Acinetobacter baumannii secY, Protein translocase subunit SecY

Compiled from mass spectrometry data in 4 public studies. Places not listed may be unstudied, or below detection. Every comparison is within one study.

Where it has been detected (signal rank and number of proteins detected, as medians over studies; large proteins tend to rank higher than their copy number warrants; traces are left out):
* cultured cells [rank 910 of 2300 (1 study)]

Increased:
* lyophilized vs flash-frozen cell pellets before bead-beating [cultured Acinetobacter baumannii multi-drug resistant environmental strain AB472 cells grown in LB broth]: 7.2-fold (n=5)

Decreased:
* surA skp degP triple knockout vs wild type [whole-cell lysates of Acinetobacter baumannii AB5075 grown in LB]: quantified only in wild type (n=3)

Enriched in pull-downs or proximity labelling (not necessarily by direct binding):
* 1x MIC photoaffinity probe with UV vs the same probe without UV [Acinetobacter baumannii ATCC 17978 cultures, streptavidin pull-downs after photoaffinity labelling]: 20-fold (n=4)